== Tc00.1047053506435.410 uracil phosphoribosyltransferase in Trypanosoma cruzi ==

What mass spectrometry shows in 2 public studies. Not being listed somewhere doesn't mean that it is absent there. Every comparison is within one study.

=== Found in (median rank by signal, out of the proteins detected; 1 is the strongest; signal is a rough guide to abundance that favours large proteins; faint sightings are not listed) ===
trypomastigotes — #710 of 3400 (1 study)
cultured cells — #670 of 1900 (1 study)
amastigotes — #1200 of 4700 (1 study)
cultured cells — #780 of 1900 (1 study)
epimastigotes — #1600 of 7500 (1 study)